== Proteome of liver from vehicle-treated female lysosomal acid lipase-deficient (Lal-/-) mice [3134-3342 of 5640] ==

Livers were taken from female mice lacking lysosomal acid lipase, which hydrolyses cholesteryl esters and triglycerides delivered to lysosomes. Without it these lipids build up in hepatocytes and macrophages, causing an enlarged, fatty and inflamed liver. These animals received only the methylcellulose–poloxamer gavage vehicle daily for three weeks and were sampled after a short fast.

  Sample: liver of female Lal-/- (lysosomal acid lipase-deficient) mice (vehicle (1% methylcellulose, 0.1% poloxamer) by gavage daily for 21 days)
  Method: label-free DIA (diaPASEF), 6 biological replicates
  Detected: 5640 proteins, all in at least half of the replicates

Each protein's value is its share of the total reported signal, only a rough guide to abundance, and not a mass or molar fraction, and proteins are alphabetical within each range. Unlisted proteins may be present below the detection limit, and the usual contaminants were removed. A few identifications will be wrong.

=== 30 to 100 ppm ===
  Abcf2
  Actr1b
  Adam17
  Add3
  Afm
  Ago1
  Agpat5
  Akap12
  Aldh18a1
  Ank1
  Ap1g2
  Apaf1
  Apobr
  Arhgef1
  Armc1
  Babam2
  Baiap2
  Bccip
  Btk
  C5
  Cavin2
  Cd93
  Chordc1
  Chp1
  Ciapin1
  Clasp2
  Clns1a
  Clpb
  Commd3
  Cpeb4
  Creb1
  Csnk2a2
  Csrp3
  Ctps1
  Cyb5r1
  Cyp2a4
  Cyp4a10
  Daglb
  Dctn5
  Dhx29
  Diaph2
  Dido1
  Dnajb1
  Dock8
  Epn1
  Epx
  Erbin
  Esyt2
  Exoc5
  Fam91a1
  Fdx2
  Fhl2
  Fyttd1
  Gabarapl1
  Gabarapl2
  Gchfr
  Gfer
  Ggt5
  Gigyf2
  Glg1
  Gmds
  Gys1
  Hnf4a
  Hypk
  Igbp1
  Itih3
  Kdsr
  Kif3a
  Larp4
  Lnpk
  Lpl
  Lrch1
  Lrrc14
  Ly9
  Mcat
  Metap1d
  Mettl9
  Mgat1
  Mib1
  Mrpl1
  Mrpl24
  Mrpl30
  Mrpl49
  Mrps7
  Mrto4
  Mtr
  Myh11
  Ndufaf4
  Nelfb
  Nfkb1
  Nop10
  Nrxn1
  Nubp2
  Nudt9
  Parp14
  Pcolce
  Pdcd4
  Pkn2
  Pla2g4a
  Plod1
  Plpp3
  Plxna1
  Pofut1
  Ppig
  Ppip5k2
  Ppm1f
  Ppme1
  Ppp2r5c
  Ppp4r1
  Ppp4r2
  Prxl2b
  Ptges2
  Ptpn12
  Purb
  Pygm
  Pym1
  Q3UE31, Uncharacterized protein KIAA0930 homolog
  Q8C3W1, Uncharacterized protein C1orf198 homolog
  Qtrt1
  Rbm4
  Rgs10
  Rnf13
  Rpa3
  Rprd1b
  Sap18
  Sash3
  Sccpdh
  Sec16a
  Sepsecs
  Sh3bp1
  Slc15a4
  Slc22a1
  Slc38a4
  Snrpf
  Snx17
  Snx18
  Soat2
  Spag7
  Srxn1
  Sult1b1
  Tacc1
  Thtpa
  Thumpd3
  Tmem245
  Tns2
  Tra2a
  Ttll12
  Ubac2
  Ube2o
  Ube2z
  Ube4b
  Ublcp1
  Unc93b1
  Vmp1
  Vps53
  Vwf
  Washc4
  Wdr5
  Wdr82
  Xrn2
  Yipf5
  Zfr
  Znfx1

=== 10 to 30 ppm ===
  Abhd6
  Acss1
  Adam9
  Agfg1
  Atp2b4
  Ca8
  Cd200
  Cdk11b
  Cert1
  Clptm1
  Cog4
  Cxcl12
  Cyp2c54
  Cyp4f3
  Deptor
  Dock7
  Fam98a
  Flad1
  Glipr2
  Gpcpd1
  Grsf1
  Itgb3
  Iws1
  Larp7
  Lemd2
  Ly75
  Man2b2
  Mien1
  Pcmtd1
  Plcb3
  Ppp1r2
  Ppp6r1
  Prkg1
  Prpf4
  Rfk
  Rpp38
  Rrs1
  S100a11
  Sf3b6
  Slc7a2
  Snca
  Sptb
  Sqle
  Stx3
  Tbce
  Vps4a